## Arabidopsis thaliana PNSB1 (Photosynthetic NDH subunit of subcomplex B 1, chloroplastic)

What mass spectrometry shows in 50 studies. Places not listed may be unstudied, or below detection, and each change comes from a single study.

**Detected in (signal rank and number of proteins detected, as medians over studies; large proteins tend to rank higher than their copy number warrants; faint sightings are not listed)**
  rosette	rank 520 of 2700 (4 studies, 380 to 1600)
  leaf	rank 640 of 2500 (13 studies, middle half 520 to 760)
  shoot	rank 830 of 4100 (4 studies, 660 to 1000)
  seedling	rank 1200 of 4300 (15 studies, middle half 960 to 1700)
  whole plant	rank 1600 of 4500 (4 studies, 600 to 3500)
  leaf epidermis (Arabidopsis thaliana with Fusarium graminearum)	rank 1600 of 3600 (1 study)
  leaf epidermis	rank 1700 of 3700 (1 study)
  seedling (Arabidopsis thaliana with Actinacidiphila bryophytorum)	rank 1400 of 2400 (1 study)
  seedling (Arabidopsis thaliana with Actinacidiphila cocklensis)	rank 1400 of 2400 (1 study)

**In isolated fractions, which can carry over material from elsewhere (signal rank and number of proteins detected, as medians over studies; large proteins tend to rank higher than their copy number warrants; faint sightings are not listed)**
  shoot, thylakoids	rank 120 of 2600 (1 study)
  thylakoid, stroma lamellae	rank 56 of 410 (1 study)
  thylakoid, grana	rank 55 of 240 (1 study)
  leaf, thylakoid membranes	rank 130 of 1100 (3 studies, 130 to 200)
  chloroplasts	rank 190 of 2000 (2 studies, 92 to 300)
  leaf, chloroplasts	rank 270 of 1400 (1 study)

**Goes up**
  whole seedlings of Arabidopsis thaliana Col-0 grown 3 days in the dark; 24 h white light vs 0 h (etiolated): 2.7x (n=3)
  whole seedlings of Arabidopsis thaliana Col-0 grown 3 days in the dark; 48 h white light vs 0 h (etiolated): 5.9x (n=3)
  whole seedlings of Arabidopsis thaliana Col-0 grown 3 days in the dark; 72 h white light vs 0 h (etiolated): 7.9x (n=3)
  whole seedlings of Arabidopsis thaliana Col-0 grown 3 days in the dark; 96 h white light vs 0 h (etiolated): 9.4x (n=3)

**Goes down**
  rosette leaves of hydroponically grown Arabidopsis thaliana Col-0 plants; iron deficiency vs control: 1.7x (n=4)
  rosette leaves of hydroponically grown Arabidopsis thaliana Col-0 plants; simultaneous copper and iron deficiency vs control: 1.9x (n=4)
  leaves of 28-day-old Arabidopsis thaliana plants; pNHP1 line vs wild type: 1.7x (n=3)
  leaves of 28-day-old Arabidopsis thaliana plants; pNHP2 line vs wild type: 1.8x (n=3)
  seedlings of Arabidopsis thaliana Col-0; gun1-101 clpc1 double mutant (20 days) vs wild type (11 days): 2.8x (n=3)
  3-day-old Arabidopsis thaliana seedlings; bpg2 mutant with heterozygous uS10c deletion vs wild type: 3.3x (n=3)
  seedlings of Arabidopsis thaliana Col-0; 150 mM NaCl for 2 days vs untreated, in Col-0: 5x (n=3)
  whole Arabidopsis thaliana plants; var1-1 mutant vs wild type, under cold stress at 12 °C: 31x (n=3)
  shoots of 14-day-old Arabidopsis thaliana seedlings grown on MS Gelzan plates; proUBQ10::sfGFP-MfnG (OMY-producing) vs wild type: 2.2x (n=3)

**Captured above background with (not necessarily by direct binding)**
  anti-GFP pull-downs from three-week-old Arabidopsis thaliana plants; SWP73A-YFP pull-down vs YFP-only control: 2.2x (n=6)
  anti-GFP pull-downs from three-week-old Arabidopsis thaliana plants; SWP73B-YFP pull-down vs YFP-only control: 2.7x (n=6)